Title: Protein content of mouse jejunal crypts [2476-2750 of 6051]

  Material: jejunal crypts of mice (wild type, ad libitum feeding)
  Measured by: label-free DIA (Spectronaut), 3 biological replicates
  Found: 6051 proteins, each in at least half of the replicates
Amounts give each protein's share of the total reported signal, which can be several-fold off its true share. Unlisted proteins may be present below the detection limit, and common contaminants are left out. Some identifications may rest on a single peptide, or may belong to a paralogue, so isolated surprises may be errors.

gene	name	share (ppm)	seen_in
Ramac	RNA guanine-N7 methyltransferase activating subunit	57	3/3
Nol11	Nucleolar protein 11	57	3/3
Capns1	Calpain small subunit 1	57	3/3
Ubl3	Ubiquitin-like protein 3	57	3/3
Ash2l	Set1/Ash2 histone methyltransferase complex subunit ASH2	57	3/3
Ptpn1	Tyrosine-protein phosphatase non-receptor type 1	57	3/3
Sphk2	Sphingosine kinase 2	57	3/3
Mrpl23	Large ribosomal subunit protein uL23m	57	3/3
Phpt1	14 kDa phosphohistidine phosphatase	57	3/3
Hmgcl	Hydroxymethylglutaryl-CoA lyase, mitochondrial	57	3/3
Mbd3	Methyl-CpG-binding domain protein 3	56	3/3
Bccip	BRCA2 and CDKN1A-interacting protein	56	3/3
Ly6e	Lymphocyte antigen 6E	56	3/3
Ddx47	Probable ATP-dependent RNA helicase DDX47	56	3/3
Ube3a	Ubiquitin-protein ligase E3A	56	3/3
Mrpl34	Large ribosomal subunit protein bL34m	56	3/3
Ebna1bp2	Probable rRNA-processing protein EBP2	56	3/3
Gatad2a	Transcriptional repressor p66 alpha	56	3/3
Baiap2l2	BAR/IMD domain-containing adapter protein 2-like 2	56	3/3
Rcor1	REST corepressor 1	56	3/3
Fip1l1	Pre-mRNA 3'-end-processing factor FIP1	56	3/3
Isoc1	Isochorismatase domain-containing protein 1	56	3/3
Slc15a1	Solute carrier family 15 member 1	56	3/3
Cd44	CD44 antigen	56	3/3
Ddx18	ATP-dependent RNA helicase DDX18	56	3/3
Lonp2	Lon protease homolog 2, peroxisomal	56	3/3
Vamp2	Vesicle-associated membrane protein 2	56	3/3
Synj2bp	Synaptojanin-2-binding protein	56	3/3
Glod5	Glyoxalase domain-containing protein 5	56	3/3
Abhd16a	Phosphatidylserine lipase ABHD16A	56	3/3
Ythdf1	YTH domain-containing family protein 1	56	3/3
Ppp1r2	Protein phosphatase inhibitor 2	56	3/3
Gemin5	Gem-associated protein 5	56	3/3
Leng9	Leukocyte receptor cluster member 9	56	3/3
Q6PIU9	Uncharacterized protein FLJ45252 homolog	56	3/3
Prr15l	Proline-rich protein 15-like protein	56	3/3
Cdhr5	Cadherin-related family member 5	56	3/3
Agps	Alkyldihydroxyacetonephosphate synthase, peroxisomal	56	3/3
Acot11	Acyl-coenzyme A thioesterase 11	56	3/3
Tns3	Tensin-3	56	3/3
Uprt	Uracil phosphoribosyltransferase homolog	56	3/3
Ylpm1	YLP motif-containing protein 1	55	3/3
Emc6	ER membrane protein complex subunit 6	55	2/3
P18528	Ig heavy chain V region 6.96	55	3/3
Farp2	FERM, ARHGEF and pleckstrin domain-containing protein 2	55	3/3
Exosc2	Exosome complex component RRP4	55	3/3
Pfdn1	Prefoldin subunit 1	55	3/3
Pold1	DNA polymerase delta catalytic subunit	55	3/3
Msh2	DNA mismatch repair protein Msh2	55	3/3
Eloc	Elongin-C	55	3/3
Zbtb8os	Protein archease	55	3/3
Btf3l4	Transcription factor BTF3 homolog 4	55	3/3
Cpsf2	Cleavage and polyadenylation specificity factor subunit 2	55	3/3
Ndufa11	NADH dehydrogenase [ubiquinone] 1 alpha subcomplex subunit 11	55	3/3
Supv3l1	ATP-dependent RNA helicase SUPV3L1, mitochondrial	55	3/3
Rep15	Rab15 effector protein	55	3/3
Impa2	Inositol monophosphatase 2	55	3/3
Sec23ip	SEC23-interacting protein	55	3/3
Sqle	Squalene monooxygenase	55	3/3
Rcn2	Reticulocalbin-2	55	3/3
Gclc	Glutamate--cysteine ligase catalytic subunit	55	3/3
Polr3d	DNA-directed RNA polymerase III subunit RPC4	55	3/3
Ptcd3	Small ribosomal subunit protein mS39	55	3/3
Hras	GTPase HRas	55	3/3
Babam1	BRISC and BRCA1-A complex member 1	55	3/3
Galnt2	Polypeptide N-acetylgalactosaminyltransferase 2	55	3/3
Ecpas	Proteasome adapter and scaffold protein ECM29	55	3/3
Lemd2	LEM domain-containing protein 2	55	3/3
Arln	Sarcoplasmic/endoplasmic reticulum calcium ATPase regulator ARLN	55	3/3
Chtop	Chromatin target of PRMT1 protein	55	3/3
Rpa2	Replication protein A 32 kDa subunit	55	3/3
Diaph1	Protein diaphanous homolog 1	55	3/3
Inf2	Inverted formin-2	55	3/3
Mindy1	Ubiquitin carboxyl-terminal hydrolase MINDY-1	55	3/3
Pym1	Partner of Y14 and mago	55	3/3
Lyrm4	LYR motif-containing protein 4	55	3/3
Ppp1r14d	Protein phosphatase 1 regulatory subunit 14D	54	3/3
Vps25	Vacuolar protein-sorting-associated protein 25	54	3/3
Hspa14	Heat shock 70 kDa protein 14	54	3/3
Smarce1	SWI/SNF-related matrix-associated actin-dependent regulator of chromatin subfamily E member 1	54	3/3
Pbdc1	Protein PBDC1	54	3/3
Ncoa5	Nuclear receptor coactivator 5	54	3/3
Ttc1	Tetratricopeptide repeat protein 1	54	3/3
Arl8a	ADP-ribosylation factor-like protein 8A	54	2/3
Uck2	Uridine-cytidine kinase 2	54	3/3
Prodh	Proline dehydrogenase 1, mitochondrial	54	3/3
Hmgcs1	Hydroxymethylglutaryl-CoA synthase, cytoplasmic	54	3/3
Rab19	Ras-related protein Rab-19	54	3/3
Snx4	Sorting nexin-4	54	3/3
Ecsit	Evolutionarily conserved signaling intermediate in Toll pathway, mitochondrial	54	3/3
Fgg	Fibrinogen gamma chain	54	2/3
Add3	Gamma-adducin	54	3/3
Scpep1	Retinoid-inducible serine carboxypeptidase	54	3/3
Pdcd10	Programmed cell death protein 10	54	3/3
Tubg1	Tubulin gamma-1 chain	54	3/3
Cdc40	Pre-mRNA-processing factor 17	54	3/3
Wasf2	Actin-binding protein WASF2	54	3/3
Thoc1	THO complex subunit 1	54	3/3
Bag4	BAG family molecular chaperone regulator 4	54	3/3
Clip2	CAP-Gly domain-containing linker protein 2	54	3/3
Aldh1l2	Mitochondrial 10-formyltetrahydrofolate dehydrogenase	54	3/3
Capza1	F-actin-capping protein subunit alpha-1	54	3/3
Ifitm3	Interferon-induced transmembrane protein 3	54	3/3
Lrch1	Leucine-rich repeat and calponin homology domain-containing protein 1	54	3/3
Tmx2	Thioredoxin-related transmembrane protein 2	54	3/3
Lxn	Latexin	54	3/3
Mrps18b	Small ribosomal subunit protein mS40	54	3/3
Rrp12	RRP12-like protein	54	3/3
Mvb12a	Multivesicular body subunit 12A	54	3/3
Cops8	COP9 signalosome complex subunit 8	54	3/3
Prxl2b	Prostamide/prostaglandin F synthase	54	3/3
Soat2	Sterol O-acyltransferase 2	54	3/3
Coasy	Bifunctional coenzyme A synthase	53	3/3
Hacd3	Very-long-chain (3R)-3-hydroxyacyl-CoA dehydratase 3	53	3/3
Stub1	E3 ubiquitin-protein ligase CHIP	53	3/3
Atl3	Atlastin-3	53	3/3
Hspa1b	Heat shock 70 kDa protein 1B	53	3/3
Use1	Vesicle transport protein USE1	53	3/3
Rxra	Retinoic acid receptor RXR-alpha	53	2/3
Myadm	Myeloid-associated differentiation marker	53	3/3
Septin2	Septin-2	53	3/3
Lars2	Probable leucine--tRNA ligase, mitochondrial	53	3/3
Morf4l2	Mortality factor 4-like protein 2	53	3/3
Exosc6	Exosome complex component MTR3	53	3/3
Map2k1	Dual specificity mitogen-activated protein kinase kinase 1	53	3/3
Wipi2	WD repeat domain phosphoinositide-interacting protein 2	53	3/3
Cox7a2l	Cytochrome c oxidase subunit 7A2-like, mitochondrial	53	3/3
Rrp15	RRP15-like protein	53	3/3
Ncbp2	Nuclear cap-binding protein subunit 2	53	3/3
Serhl	Serine hydrolase-like protein	53	3/3
H3c1	Histone H3.1	53	2/3
Cdk11b	Cyclin-dependent kinase 11B	53	3/3
Xpo7	Exportin-7	53	3/3
Bola1	BolA-like protein 1	53	3/3
Lmbrd1	Lysosomal cobalamin transport escort protein LMBD1	53	3/3
Gba1	Lysosomal acid glucosylceramidase	53	3/3
Nudcd1	NudC domain-containing protein 1	53	3/3
Tbrg4	FAST kinase domain-containing protein 4	53	3/3
Mrrf	Ribosome-recycling factor, mitochondrial	53	3/3
Pcbd2	Pterin-4-alpha-carbinolamine dehydratase 2	53	3/3
Clns1a	Methylosome subunit pICln	53	3/3
Stom	Stomatin	53	3/3
Wdr43	WD repeat-containing protein 43	53	3/3
Esyt1	Extended synaptotagmin-1	52	3/3
Ubl5	Ubiquitin-like protein 5	52	3/3
L2hgdh	L-2-hydroxyglutarate dehydrogenase, mitochondrial	52	3/3
Pycr1	Pyrroline-5-carboxylate reductase 1, mitochondrial	52	3/3
Ciapin1	Anamorsin	52	3/3
Fam91a1	Protein FAM91A1	52	3/3
Coq7	NADPH-dependent 3-demethoxyubiquinone 3-hydroxylase, mitochondrial	52	3/3
Tpt1	Translationally-controlled tumor protein	52	3/3
Ccdc124	Coiled-coil domain-containing protein 124	52	3/3
Trappc4	Trafficking protein particle complex subunit 4	52	3/3
Rad23a	UV excision repair protein RAD23 homolog A	52	3/3
Mepce	7SK snRNA methylphosphate capping enzyme	52	3/3
Nfyc	Nuclear transcription factor Y subunit gamma	52	2/3
Pgap1	GPI inositol-deacylase	52	3/3
Dpf2	Zinc finger protein ubi-d4	52	3/3
Atp5mj	ATP synthase F(0) complex subunit j, mitochondrial	52	3/3
Mcpt1	Mast cell protease 1	52	3/3
Slc16a1	Monocarboxylate transporter 1	52	3/3
Khk	Ketohexokinase	52	3/3
Adprs	ADP-ribosylhydrolase ARH3	52	3/3
Ppm1k	Protein phosphatase Mn(2+)-dependent 1K	52	2/3
Strn3	Striatin-3	52	3/3
Pom121	Nuclear envelope pore membrane protein POM 121	52	3/3
Zranb2	Zinc finger Ran-binding domain-containing protein 2	52	3/3
Hopx	Homeodomain-only protein	52	3/3
Hsbp1	Heat shock factor-binding protein 1	52	3/3
Yy1	Transcriptional repressor protein YY1	52	3/3
Fyttd1	UAP56-interacting factor	52	3/3
Lctl	Lactase-like protein	52	2/3
Ptges2	Prostaglandin E synthase 2	52	3/3
Bud31	Protein BUD31 homolog	52	3/3
Ces2c	Acylcarnitine hydrolase	52	3/3
Sdcbp	Syntenin-1	52	3/3
Eps8	Epidermal growth factor receptor kinase substrate 8	52	3/3
Golph3l	Golgi phosphoprotein 3-like	52	3/3
Sh3glb2	Endophilin-B2	52	3/3
Ctps2	CTP synthase 2	52	3/3
Rab17	Ras-related protein Rab-17	52	3/3
Eps15	Epidermal growth factor receptor substrate 15	52	3/3
Card19	Caspase recruitment domain-containing protein 19	52	3/3
Umps	Uridine 5'-monophosphate synthase	51	3/3
G6pc3	Glucose-6-phosphatase 3	51	3/3
Tnpo1	Transportin-1	51	3/3
Pex14	Peroxisomal membrane protein PEX14	51	3/3
Lsm14b	Protein LSM14 homolog B	51	3/3
Csnk1d	Casein kinase I isoform delta	51	3/3
Pdcd5	Programmed cell death protein 5	51	3/3
Dtymk	Thymidylate kinase	51	3/3
Mtch1	Mitochondrial carrier homolog 1	51	3/3
Ap4e1	AP-4 complex subunit epsilon-1	51	3/3
Mob1b/Mob1a	MOB kinase activator 1B	51	3/3
Hdac1	Histone deacetylase 1	51	3/3
Pnn	Pinin	51	3/3
Pam16	Mitochondrial import inner membrane translocase subunit TIM16	51	3/3
Atg4b	Cysteine protease ATG4B	51	3/3
Mgat4a	Alpha-1,3-mannosyl-glycoprotein 4-beta-N-acetylglucosaminyltransferase A	51	3/3
Bacc1	BPTF-associated chromatin complex component 1	51	3/3
Tdrd7	Tudor domain-containing protein 7	51	3/3
Thoc6	THO complex subunit 6 homolog	51	3/3
Zdhhc20	Palmitoyltransferase ZDHHC20	51	3/3
Grcc10	Protein C10	51	3/3
Ppt1	Palmitoyl-protein thioesterase 1	51	3/3
Taok3	Serine/threonine-protein kinase TAO3	51	3/3
Wbp11	WW domain-binding protein 11	51	3/3
Rad50	DNA repair protein RAD50	51	3/3
Irf2bp2	Interferon regulatory factor 2-binding protein 2	51	3/3
Gata6	Transcription factor GATA-6	51	3/3
Ckap4	Cytoskeleton-associated protein 4	51	3/3
Vps28	Vacuolar protein sorting-associated protein 28 homolog	51	3/3
Safb2	Scaffold attachment factor B2	51	3/3
Rrp7a	Ribosomal RNA-processing protein 7 homolog A	51	3/3
Sh3bgrl2	SH3 domain-binding glutamic acid-rich-like protein 2	51	3/3
Arid1a	AT-rich interactive domain-containing protein 1A	50	3/3
Usp15	Ubiquitin carboxyl-terminal hydrolase 15	50	3/3
Tomm20	Mitochondrial import receptor subunit TOM20 homolog	50	3/3
Speg	Striated muscle-specific serine/threonine-protein kinase	50	3/3
Cyp2c40	Cytochrome P450 2C40	50	3/3
Pigs	GPI-anchor transamidase component PIGS	50	3/3
Sdhc	Succinate dehydrogenase cytochrome b560 subunit, mitochondrial	50	2/3
Smdt1	Essential MCU regulator, mitochondrial	50	3/3
Rhoa	Transforming protein RhoA	50	3/3
Ceacam1	Cell adhesion molecule CEACAM1	50	3/3
Glipr2	Golgi-associated plant pathogenesis-related protein 1	50	3/3
Cnp	2',3'-cyclic-nucleotide 3'-phosphodiesterase	50	3/3
Cox16	Cytochrome c oxidase assembly protein COX16 homolog, mitochondrial	50	3/3
Atp6ap2	Renin receptor	50	3/3
Pfkl	ATP-dependent 6-phosphofructokinase, liver type	50	3/3
Lrpap1	Alpha-2-macroglobulin receptor-associated protein	50	3/3
Golph3	Golgi phosphoprotein 3	50	3/3
Ern2	Serine/threonine-protein kinase/endoribonuclease IRE2	50	3/3
Prkca	Protein kinase C alpha type	50	3/3
Dcaf8	DDB1- and CUL4-associated factor 8	50	3/3
Ncapd2	Condensin complex subunit 1	50	3/3
Afg3l1	Mitochondrial inner membrane m-AAA protease component AFG3L1	50	3/3
Rpe	Ribulose-phosphate 3-epimerase	50	3/3
Pdk3	[Pyruvate dehydrogenase (acetyl-transferring)] kinase isozyme 3, mitochondrial	50	3/3
Eif2b4	Translation initiation factor eIF2B subunit delta	50	3/3
Osgep	tRNA N6-adenosine threonylcarbamoyltransferase	50	3/3
Ipo7	Importin-7	50	3/3
Thy1	Thy-1 membrane glycoprotein	50	3/3
Rab5a	Ras-related protein Rab-5A	50	3/3
Stau1	Double-stranded RNA-binding protein Staufen homolog 1	50	3/3
Ctps1	CTP synthase 1	50	3/3
Cck	Cholecystokinin	50	3/3
Crk	Adapter molecule crk	50	3/3
P2rx4	P2X purinoceptor 4	50	3/3
H2ax	Histone H2AX	50	3/3
Atp6v1e1	V-type proton ATPase subunit E 1	50	3/3
Capn2	Calpain-2 catalytic subunit	49	3/3
Smndc1	Survival of motor neuron-related-splicing factor 30	49	3/3
Nup62	Nuclear pore glycoprotein p62	49	3/3
Chmp2b	Charged multivesicular body protein 2b	49	3/3
Trnt1	CCA tRNA nucleotidyltransferase 1, mitochondrial	49	3/3
Ephb2	Ephrin type-B receptor 2	49	3/3
Smpd3	Sphingomyelin phosphodiesterase 3	49	3/3
Zzef1	Zinc finger ZZ-type and EF-hand domain-containing protein 1	49	3/3
Rcn1	Reticulocalbin-1	49	3/3
Lsr	Lipolysis-stimulated lipoprotein receptor	49	3/3
Mrps16	Small ribosomal subunit protein bS16m	49	3/3
Boc	Brother of CDO	49	2/3
Gstz1	Maleylacetoacetate isomerase	49	3/3
Nr3c1	Glucocorticoid receptor	49	3/3
Fbln1	Fibulin-1	49	3/3
Vkorc1	Vitamin K epoxide reductase complex subunit 1	49	3/3
Pcsk1	Neuroendocrine convertase 1	49	3/3
Tpp1	Tripeptidyl-peptidase 1	49	3/3
Clca2	Calcium-activated chloride channel regulator 2	49	3/3
Gpr108	Protein GPR108	49	3/3
Prkar2b	cAMP-dependent protein kinase type II-beta regulatory subunit	49	3/3
Trim2	Tripartite motif-containing protein 2	49	3/3
Gpaa1	GPI-anchor transamidase component GPAA1	49	3/3
Erbin	Erbin	49	3/3